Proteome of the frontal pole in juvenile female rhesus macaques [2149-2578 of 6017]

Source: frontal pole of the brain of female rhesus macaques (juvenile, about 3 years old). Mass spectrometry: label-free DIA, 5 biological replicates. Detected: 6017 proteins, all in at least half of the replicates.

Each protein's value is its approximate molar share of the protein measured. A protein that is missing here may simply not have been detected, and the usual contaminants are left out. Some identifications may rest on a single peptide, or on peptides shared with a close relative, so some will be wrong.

gene or accession	protein name	amount (ppm)	found in
EGK_20529	E3 ubiquitin-protein ligase HUWE1	26	5/5
KBTBD13	Kelch repeat and BTB domain containing 13	26	5/5
A0A1D5Q0T7		26	5/5
F7HI13		25	5/5
MACROD1	MACRO domain-containing protein 1	25	5/5
PDCD6IP	Programmed cell death 6-interacting protein	25	5/5
NRAS	small monomeric GTPase	25	5/5
MTCL1	Microtubule crosslinking factor 1	25	5/5
VPS24	Charged multivesicular body protein 3 isoform 1	25	5/5
F7DWN8	Isochorismatase domain containing 2	25	5/5
LSM12	LSM12 homolog	25	5/5
EGK_00315	MICOS complex subunit MIC10	25	5/5
CUL4A	Cullin-4A	25	5/5
TWF1	Twinfilin-1	25	5/5
F7B2E3		25	5/5
GCLC	Glutamate--cysteine ligase	25	5/5
CSTF3	Cleavage stimulation factor subunit 3	25	5/5
CSNK2A2	Casein kinase II subunit alpha	25	5/5
CAMSAP3	Calmodulin regulated spectrin associated protein family member 3	25	5/5
ACSBG1	Long-chain-fatty-acid--CoA ligase ACSBG1	25	5/5
ADSL	Adenylosuccinate lyase	25	5/5
CNR1	Cannabinoid receptor 1	25	5/5
ARL4C	ADP ribosylation factor like GTPase 4C	25	5/5
EGK_07301	Kynurenine--oxoglutarate transaminase 1	25	5/5
SNX4	Sorting nexin-4	25	5/5
A0A1D5RJS8		25	5/5
PTPRS	Receptor-type tyrosine-protein phosphatase S	25	5/5
CISD2	CDGSH iron-sulfur domain-containing protein 2	25	5/5
SRP14	Signal recognition particle 14 kDa protein	25	5/5
KYAT3	Kynurenine--oxoglutarate transaminase 3	25	5/5
FUBP1	Far upstream element-binding protein 1	25	5/5
Q8WMG6	Neuroligin 2	25	5/5
PIK3R1	Phosphatidylinositol 3-kinase regulatory subunit alpha	25	5/5
A0A1D5R901		25	5/5
A0A1D5QED4		25	5/5
EGK_07119	Isobutyryl-CoA dehydrogenase, mitochondrial	25	5/5
GRPEL1	GrpE protein homolog	25	5/5
STRBP	Spermatid perinuclear RNA-binding protein	25	5/5
FBXO41	F-box only protein 41	25	5/5
NAMPT	Nicotinamide phosphoribosyltransferase	25	5/5
EIF3D	Eukaryotic translation initiation factor 3 subunit D	25	5/5
THOP1	Thimet oligopeptidase	25	5/5
SLC9A6	Sodium/hydrogen exchanger	24	5/5
F6USU2		24	5/5
EGK_00434	Sodium/hydrogen exchanger	24	5/5
CEP170	Centrosomal protein 170	24	5/5
UNC13B	Unc-13 homolog B	24	5/5
MTX3	Metaxin	24	5/5
SYT12	Synaptotagmin-12	24	5/5
G7N8I5		24	5/5
MRPL15	Large ribosomal subunit protein uL15m	24	5/5
ZYX	Zyxin	24	5/5
SERINC1	Serine incorporator 1	24	5/5
PRKCE	Protein kinase C epsilon type	24	5/5
AGPAT4	1-acyl-sn-glycerol-3-phosphate acyltransferase delta	24	5/5
HDHD3	Haloacid dehalogenase-like hydrolase domain-containing protein 3	24	5/5
CHDH	Choline dehydrogenase	24	5/5
A0A1D5RL09		24	5/5
APEX1	DNA repair nuclease/redox regulator APEX1	24	5/5
TLN1	Talin 1	24	5/5
ATP6V0C	V-type proton ATPase proteolipid subunit	24	5/5
ACTR10	Actin-related protein 10	24	5/5
A0A1D5REF1		24	5/5
ATG3	Ubiquitin-like-conjugating enzyme ATG3	24	5/5
F6XMM3		24	5/5
ARGLU1	Arginine and glutamate rich 1	24	5/5
A0A1D5QFW4		24	5/5
ATAD1	Outer mitochondrial transmembrane helix translocase	24	5/5
STARD9	StAR-related lipid transfer protein 9	24	5/5
ACTL6B	Actin-like protein 6B	24	5/5
LYSMD1	LysM and putative peptidoglycan-binding domain-containing protein 1	24	5/5
TSG101	Tumor susceptibility 101	24	5/5
ERICH4	2-oxoisovalerate dehydrogenase subunit alpha	24	5/5
RHOG	Rho-related GTP-binding protein RhoG	24	5/5
A0A1D5QKU8		24	5/5
A0A1D5RD58		24	5/5
SYT2	Synaptotagmin	24	5/5
ZC3H18	Zinc finger CCCH-type containing 18	24	5/5
U2AF2	Splicing factor U2AF subunit	24	5/5
F6W1J6		24	5/5
LMAN2	Lectin, mannose binding 2	24	5/5
PIKFYVE	1-phosphatidylinositol 3-phosphate 5-kinase	24	5/5
ATP1B3	Sodium/potassium-transporting ATPase subunit beta	24	5/5
F6SQZ8		24	5/5
A0A1D5Q0D8		23	5/5
BOLA1	BolA-like protein 1	23	5/5
KIAA0090	ER membrane protein complex subunit 1	23	5/5
EGK_04613	Collagen alpha-1(III) chain	23	5/5
ADAR	Double-stranded RNA-specific adenosine deaminase	23	5/5
HAPLN2	Hyaluronan and proteoglycan link protein 2	23	5/5
F7GWY2		23	5/5
ARMC8	Armadillo repeat-containing protein 8	23	5/5
ANKFY1	Rabankyrin-5	23	5/5
RER1	Protein RER1	23	5/5
F7GYA0		23	5/5
SLC25A14	Brain mitochondrial carrier protein 1 isoform UCP5L	23	5/5
MPP1	55 kDa erythrocyte membrane protein	23	5/5
PLPPR4	Phospholipid phosphatase-related protein type 4	23	5/5
USP15	Ubiquitin carboxyl-terminal hydrolase	23	5/5
LIMCH1	LIM and calponin homology domains 1	23	5/5
EGK_05978	Cornichon-like protein	23	4/5
HM13	Histocompatibility minor 13	23	5/5
PPM1B	Protein phosphatase 1B	23	5/5
C1orf69	Putative transferase CAF17, mitochondrial	23	5/5
A0A1D5R698		23	5/5
NEO1	Neogenin	23	5/5
F7AUM4		23	4/5
PPM1H	Protein phosphatase 1H	23	5/5
WDR44	WD repeat-containing protein 44	23	5/5
GAMT	Guanidinoacetate N-methyltransferase	23	5/5
F7HI62	Microtubule-associated proteins 1A/1B light chain 3B	23	5/5
RIMS3	Regulating synaptic membrane exocytosis 3	23	5/5
ANXA1	Annexin	23	5/5
PIR	Pirin	23	5/5
ERGIC1	Endoplasmic reticulum-Golgi intermediate compartment protein	23	5/5
CRYL1	L-gulonate 3-dehydrogenase	23	5/5
EGK_18643	DLG associated protein 2	23	5/5
LAMTOR3	Ragulator complex protein LAMTOR3	23	5/5
DHRS1	Dehydrogenase/reductase SDR family member 1	23	5/5
NFS1	Cysteine desulfurase	23	5/5
MTDH	Metadherin	23	5/5
A0A1D5QNT4		23	5/5
PRUNE2	Protein prune homolog 2	23	5/5
SMS	Spermine synthase	23	5/5
RAB12	Ras-related protein Rab-12	23	5/5
PCYT1A	choline-phosphate cytidylyltransferase	23	5/5
SEZ6L	Seizure 6-like protein	23	5/5
RNASE1	pancreatic ribonuclease	23	5/5
NCK2	Cytoplasmic protein	23	5/5
MPI	Mannose-6-phosphate isomerase	23	5/5
BCAS1	Brain enriched myelin associated protein 1	23	5/5
LOC717946	U8 snoRNA-decapping enzyme	23	5/5
UBR4	Ubiquitin protein ligase E3 component n-recognin 4	23	5/5
PTPN23	Tyrosine-protein phosphatase non-receptor type 23	23	5/5
STRN3	Striatin-3	23	5/5
MLC1	Membrane protein MLC1	23	5/5
A0A1D5QVT3		23	5/5
TIMM22	Mitochondrial import inner membrane translocase subunit TIM22	23	5/5
GYG1	glycogenin glucosyltransferase	22	5/5
SH3GLB1	Endophilin-B1	22	5/5
F7GME2		22	5/5
HSPA1A	Heat shock 70 kDa protein 1A/1B	22	5/5
ABCE1	ATP-binding cassette sub-family E member 1	22	5/5
TRAPPC1	Potassium voltage-gated channel subfamily A regulatory beta subunit 3	22	5/5
NECAB1	N-terminal EF-hand calcium-binding protein 1	22	5/5
PREB	Prolactin regulatory element-binding protein	22	5/5
F7DZE2		22	5/5
PLEKHO1	Pleckstrin homology domain-containing family O member 1	22	4/5
A0A1D5Q9I3		22	5/5
SF3B1	Splicing factor 3B subunit 1	22	5/5
EIF3B	Eukaryotic translation initiation factor 3 subunit B	22	5/5
CPSF6	Cleavage and polyadenylation specificity factor subunit 6	22	5/5
KATNB1	Katanin p80 WD40 repeat-containing subunit B1	22	5/5
ACY1	Aminoacylase-1	22	5/5
A0A1D5RJ46		22	5/5
EGK_03014	ELFN1/ELFN2 fibronectin type-III domain-containing protein	22	5/5
F1D888	Anti-quaternary epitope monoclonal antibody light chain	22	5/5
RETREG2	Reticulophagy regulator family member 2	22	5/5
EGK_04130	Thioredoxin reductase 1, cytoplasmic	22	5/5
STRN	Striatin	22	5/5
PITPNM1	Membrane-associated phosphatidylinositol transfer protein 1 isoform a	22	5/5
MAGI2	Membrane-associated guanylate kinase, WW and PDZ domain-containing protein 2	22	5/5
PTCD3	Small ribosomal subunit protein mS39	22	5/5
NBEA	Neurobeachin	22	5/5
PPP1R2	Protein phosphatase 1 regulatory inhibitor subunit 2	22	5/5
A0A1D5QQR3		22	5/5
DOCK3	Dedicator of cytokinesis protein 3	22	5/5
RGN	Regucalcin	22	5/5
REEP2	Receptor expression-enhancing protein	22	5/5
A0A1D5R2B1		22	5/5
TOMM22	Mitochondrial import receptor subunit TOM22 homolog	22	5/5
EGK_17110	Arginine--tRNA ligase, cytoplasmic	22	4/5
A0A1D5R4G0		22	5/5
A0A1D5QX89		22	5/5
ATG7	Ubiquitin-like modifier-activating enzyme ATG7	22	5/5
ADISSP	Adipose-secreted signaling protein	22	5/5
NTRK3	Tyrosine-protein kinase receptor	22	5/5
F7ALX8		22	5/5
ASIC1	Acid sensing ion channel subunit 1	22	5/5
DIP2B	Disco interacting B	22	5/5
VPS16	Vacuolar protein sorting-associated protein 16 homolog	22	5/5
ARHGDIB	Rho GDP dissociation inhibitor beta	22	5/5
ABI3	ABI gene family member 3	22	5/5
EGK_15513	Afadin	22	5/5
A0A1D5QMF5		22	5/5
PTDSS2	Phosphatidylserine synthase	22	5/5
MRTFB	Myocardin related transcription factor B	22	5/5
MRPL45	Large ribosomal subunit protein mL45	22	5/5
ATP5MJ	ATP synthase membrane subunit j	22	5/5
PRKAR1B	Protein kinase cAMP-dependent type I regulatory subunit beta	22	5/5
DENND4C	DENN domain containing 4C	22	5/5
TAOK1	non-specific serine/threonine protein kinase	22	5/5
ARPIN	Arpin	22	5/5
EGK_12054	Coatomer subunit beta'	22	5/5
RMDN1	Regulator of microtubule dynamics protein 1	22	5/5
EGK_02900	Phosphatidylinositol transfer protein beta isoform	21	5/5
A0A1D5QTK4		21	5/5
A0A1D5QR02		21	5/5
SF3B3	Splicing factor 3B subunit 3	21	5/5
SLC30A1	Uncharacterized protein	21	5/5
SIAE	Sialate O-acetylesterase	21	5/5
A0A1D5QGZ9		21	5/5
PABPC4	Polyadenylate-binding protein	21	5/5
A0A1D5QS47		21	5/5
P2RY12	Purinergic receptor P2Y12	21	5/5
SRR	Serine racemase	21	5/5
CRYZ	Quinone oxidoreductase	21	5/5
SURF4	Surfeit locus protein 4	21	5/5
RAB23	Ras-related protein Rab-23	21	5/5
BCKDHB	3-methyl-2-oxobutanoate dehydrogenase (2-methylpropanoyl-transferring)	21	5/5
CRACDL	CRACD like	21	5/5
A0A1D5Q3Y4		21	5/5
A0A1D5QIV8		21	5/5
EHD2	EH domain containing 2	21	5/5
A0A1D5QD61		21	5/5
OR5K1	Olfactory receptor	21	5/5
A0A1D5QFA3		21	5/5
UBA3	NEDD8-activating enzyme E1 catalytic subunit	21	5/5
ACAP2	Arf-GAP with coiled-coil, ANK repeat and PH domain-containing protein	21	5/5
FAM98B	Family with sequence similarity 98 member B	21	5/5
SCN3A	Sodium channel protein	21	5/5
F6WYP5		21	5/5
MARK1	Serine/threonine-protein kinase MARK1	21	5/5
LYRM4	LYR motif-containing protein 4 isoform 1	21	5/5
F7EVM9		21	5/5
FAF2	FAS-associated factor 2	21	5/5
MYL6B	Myosin light chain 6B	21	5/5
SEPHS1	Selenide, water dikinase 1	21	5/5
A0A1D5QEF1		21	5/5
SLC25A23	Mitochondrial adenyl nucleotide antiporter SLC25A23	21	5/5
KCNC2	Potassium voltage-gated channel subfamily C member 2	21	5/5
RAPGEF2	Rap guanine nucleotide exchange factor 2	21	5/5
A0A1D5R4B0		21	5/5
PLBD2	Phospholipase B-like	21	5/5
CNN3	Calponin	21	5/5
RAB33A	small monomeric GTPase	21	5/5
GALE	UDP-glucose 4-epimerase	21	5/5
CELF4	CUGBP Elav-like family member 4	21	5/5
A0A1D5Q933		21	5/5
RBFOX1	RNA binding protein fox-1 homolog 1	21	5/5
EGK_18625	Ig-like domain-containing protein	21	5/5
EGK_13191	1-acyl-sn-glycerol-3-phosphate acyltransferase gamma	21	5/5
TNPO2	Transportin 2	21	5/5
F6ZGX8		21	5/5
SLC22A23	Solute carrier family 22 member 23	21	5/5
CIAO1	Probable cytosolic iron-sulfur protein assembly protein CIAO1	21	4/5
STK24	Serine/threonine-protein kinase 24	21	5/5
API5	Apoptosis inhibitor 5	21	5/5
PEX11B	Peroxisomal membrane protein 11B isoform 1	21	5/5
A0A1D5Q656		21	5/5
VAC14	Protein VAC14 homolog	21	5/5
A0A1D5Q699		21	5/5
A0A1D5QQM1		21	5/5
KIAA1217	KIAA1217	21	5/5
ACAN	Aggrecan core protein	21	5/5
EIF6	Eukaryotic translation initiation factor 6	21	5/5
IGSF9B	Protein turtle homolog B	21	5/5
F6XY31		21	5/5
A0A1D5QUQ5		21	4/5
MFN1	Mitofusin 1	21	5/5
EGK_11058	NADP-retinol dehydrogenase	21	5/5
DIP2A	Disco interacting A	21	5/5
A0A1D5Q6B6	Large ribosomal subunit protein eL24	21	5/5
RGS7BP	Regulator of G protein signaling 7 binding protein	21	5/5
G7NQ41		21	5/5
NAE1	NEDD8-activating enzyme E1 regulatory subunit	21	5/5
RNF126	E3 ubiquitin-protein ligase RNF126	20	5/5
EGK_08856	Tetratricopeptide repeat, ankyrin repeat and coiled-coil containing 2	20	5/5
EGK_00472	Protein 4.1	20	5/5
CHPT1	Cholinephosphotransferase 1	20	5/5
PRKAR1A	cAMP-dependent protein kinase type I-alpha regulatory subunit	20	5/5
A0A1D5Q1T0		20	4/5
TP53I3	Quinone oxidoreductase PIG3 isoform 1	20	5/5
RAB39B	RAB39B, member RAS onco family	20	5/5
RMND1	Required for meiotic nuclear division 1 homolog	20	5/5
INPP5A	inositol-polyphosphate 5-phosphatase	20	5/5
LOC711174	Large ribosomal subunit protein eL21	20	5/5
BRPF1	Bromodomain and PHD finger containing 1	20	4/5
CBX1	Chromobox 1	20	5/5
CKM	Creatine kinase M-type	20	5/5
A0A1D5QPX1		20	5/5
OSBP	Oxysterol-binding protein	20	5/5
CYP46A1	Cholesterol 24-hydroxylase	20	5/5
EGK_14674	Small ribosomal subunit protein mS40	20	5/5
TMEM245	Transmembrane protein 245	20	5/5
G7MIC8		20	5/5
NLGN1	Neuroligin-1	20	5/5
A0A1D5Q263		20	5/5
A0A1D5QA16		20	5/5
MACROH2A2	Core histone macro-H2A	20	5/5
TBC1D13	TBC1 domain family member 13	20	5/5
COPG1	Coatomer subunit gamma	20	5/5
ZSCAN18	Zinc finger and SCAN domain containing 18	20	5/5
ADGRB2	Adhesion G protein-coupled receptor B2	20	5/5
TTR	Transthyretin	20	5/5
EGK_10517	Cytochrome c oxidase subunit 7A1, mitochondrial	20	5/5
DSTYK	Dual serine/threonine and tyrosine protein kinase	20	5/5
F6VGU6		20	5/5
SHFL	Shiftless antiviral inhibitor of ribosomal frameshifting	20	5/5
ENAH	Protein enabled homolog	20	5/5
F6YMP0		20	5/5
TRIM9	E3 ubiquitin-protein ligase TRIM9	20	5/5
LOC715687	Phosphoserine phosphatase	20	5/5
TRAPPC5	Trafficking protein particle complex subunit 5	20	5/5
TTC1	Tetratricopeptide repeat protein 1	20	5/5
A0A1D5RDD4		20	5/5
MYH1	Myosin, heavy chain 1, skeletal muscle, adult	20	5/5
F6QL03		20	5/5
WNK2	non-specific serine/threonine protein kinase	20	5/5
PDE6D	Retinal rod rhodopsin-sensitive cGMP 3',5'-cyclic phosphodiesterase subunit delta	20	5/5
PYCR2	Pyrroline-5-carboxylate reductase	20	5/5
GNG5	Guanine nucleotide-binding protein subunit gamma	20	5/5
SLC7A5	Large neutral amino acids transporter small subunit 1	20	5/5
TMEM97	Transmembrane protein 97	20	5/5
CMTM5	CKLF like MARVEL transmembrane domain containing 5	20	5/5
MICAL3	F-actin monooxygenase	20	5/5
DGUOK	Deoxyguanosine kinase	20	5/5
CDC42EP4	CDC42 effector protein 4	20	5/5
EIF2B1	Translation initiation factor eIF2B subunit alpha	20	5/5
S100A10	Protein S100-A10	20	5/5
USP46	Ubiquitin carboxyl-terminal hydrolase 46	20	5/5
FUCA1	Tissue alpha-L-fucosidase	20	5/5
ADGRB1	Adhesion G protein-coupled receptor B1	20	5/5
RAC3	small monomeric GTPase	20	5/5
CDC34	E2 ubiquitin-conjugating enzyme	20	5/5
CMC2	COX assembly mitochondrial protein	20	5/5
HNRNPF	Heterogeneous nuclear ribonucleoprotein F	20	5/5
HSPA1L	Heat shock 70 kDa protein 1-like	20	5/5
F6UVF4		19	5/5
NUP210	Nuclear pore membrane glycoprotein 210	19	5/5
LRRC4B	Leucine rich repeat containing 4B	19	5/5
RABEP1	Rab GTPase-binding effector protein 1	19	5/5
F7GJF0		19	5/5
KPNA3	Importin subunit alpha	19	5/5
WIPF3	WAS/WASL interacting protein family member 3	19	5/5
HDGF	Heparin binding growth factor	19	5/5
ERLIN2	Erlin	19	5/5
A0A1D5QEU0		19	5/5
FBL	Fibrillarin	19	5/5
PPCS	Phosphopantothenate--cysteine ligase	19	5/5
PUF60	Poly(U)-binding-splicing factor PUF60	19	5/5
RBBP9	Serine hydrolase RBBP9	19	5/5
THRAP3	Thyroid hormone receptor associated protein 3	19	5/5
EGK_18791	Onconeuronal antigen Ma2	19	5/5
CIAO3	Cytosolic iron-sulfur assembly component 3	19	5/5
PAPSS2	3'-phosphoadenosine 5'-phosphosulfate synthase 2	19	4/5
EGK_20212	Mitochondrial ribosome-associated GTPase 1	19	5/5
ASS1	Argininosuccinate synthase	19	5/5
PANX1	Pannexin	19	5/5
TMCO1	Calcium load-activated calcium channel	19	5/5
IL1RAPL1	Interleukin-1 receptor accessory protein-like 1	19	5/5
ITGB1	Integrin beta	19	5/5
EXOC8	Exocyst complex component 8	19	5/5
EGK_15679	Proton-coupled zinc antiporter SLC30A9, mitochondrial	19	5/5
HS1BP3	HCLS1-binding protein 3	19	5/5
SRPRB	Signal recognition particle receptor subunit beta	19	5/5
NUBP1	Cytosolic Fe-S cluster assembly factor NUBP1	19	5/5
PCNP	PEST proteolytic signal-containing nuclear protein	19	5/5
SNX2	Sorting nexin-2	19	5/5
PTP4A2	protein-tyrosine-phosphatase	19	5/5
F7GXQ7		19	5/5
SST	Somatostatin	19	4/5
SH3KBP1	SH3 domain-containing kinase-binding protein 1	19	5/5
A0A1D5QRK9		19	5/5
ITPA	Inosine triphosphate pyrophosphatase	19	5/5
VPS52	Vacuolar protein sorting-associated protein 52 homolog	19	5/5
PFDN4	Prefoldin subunit 4	19	5/5
OGN	Mimecan	19	5/5
A0A1D5R5X7		19	5/5
A0A1D5R7L4		19	5/5
EIF3H	Eukaryotic translation initiation factor 3 subunit H	19	5/5
LAMTOR1	Ragulator complex protein LAMTOR1	19	5/5
AHNAK2	Protein AHNAK2	19	5/5
I2CXM5		19	5/5
TRNT1	CCA tRNA nucleotidyltransferase 1, mitochondrial	19	5/5
A0A1D5R5S1		19	5/5
EGK_09125	non-specific serine/threonine protein kinase	19	5/5
STRN4	Striatin-4	19	5/5
A0A1D5R289		19	5/5
A0A1D5R2T8		19	5/5
EGK_01019	G-protein coupled receptors family 1 profile domain-containing protein	19	5/5
A0A1D5R7B1		19	5/5
F7D9Y7		19	5/5
HOOK3	Protein Hook homolog 3	19	5/5
FAM210A	Protein FAM210A	19	5/5
A0A1D5Q0P6		19	5/5
ESYT2	Extended synaptotagmin-2	19	5/5
PTBP2	Polypyrimidine tract-binding protein 2	19	5/5
ISCA1	Iron-sulfur cluster assembly 1 homolog, mitochondrial	19	5/5
SORT1	Sortilin	19	5/5
EXOC5	Exocyst complex component 5	19	5/5
EGK_06487	Eukaryotic translation initiation factor 4 gamma 2	19	5/5
A0A1D5QG24		19	5/5
FERMT2	Fermitin family homolog 2 isoform 2	19	5/5
F6U213		19	5/5
PHKA2	Phosphorylase b kinase regulatory subunit	19	5/5
TOMM5	Mitochondrial import receptor subunit TOM5 homolog isoform 1	19	5/5
PPFIA4	PTPRF interacting protein alpha 4	19	5/5
TRIM32	E3 ubiquitin-protein ligase TRIM32	18	5/5
F7D7T3		18	5/5
RAB24	Ras-related protein Rab-24	18	5/5
MPRIP	Myosin phosphatase Rho-interacting protein	18	5/5
RBBP4	RB binding protein 4, chromatin remodeling factor	18	5/5
OLFM3	Olfactomedin 3	18	5/5
CC2D1A	Coiled-coil and C2 domain-containing protein 1A	18	5/5
EGK_08755	Cytochrome c oxidase assembly factor 3	18	5/5
CRELD1	protein disulfide-isomerase	18	5/5
FMNL2	Formin like 2	18	5/5
KIF3A	Kinesin-like protein	18	5/5
A0A1D5R2G8		18	5/5
CBS	Cystathionine beta-synthase	18	5/5
NDUFA1	NADH dehydrogenase [ubiquinone] 1 alpha subcomplex subunit 1	18	5/5
SARNP	SAP domain-containing ribonucleoprotein	18	5/5
MRPS23	Small ribosomal subunit protein mS23	18	5/5
NARS2	Asparaginyl-tRNA synthetase	18	5/5
CCAR2	Cell cycle and apoptosis regulator 2	18	5/5
TCP11L1	T-complex 11 (Mouse) like 1	18	5/5
A0A1D5QA53		18	5/5
EGK_18628	Ig-like domain-containing protein	18	5/5
SRRM2	Serine/arginine repetitive matrix 2	18	5/5
UPF1	Regulator of nonsense transcripts 1	18	5/5
F6PTJ8		18	5/5
A0A1D5RA64		18	5/5
A0A1D5QBE0		18	5/5
F7GYY8		18	5/5
STRIP1	Striatin-interacting protein 1	18	5/5
F7HTP1		18	5/5
PRDX4	thioredoxin-dependent peroxiredoxin	18	5/5
RAG1	V(D)J recombination-activating protein 1	18	5/5
SH2D5	SH2 domain-containing protein 5	18	5/5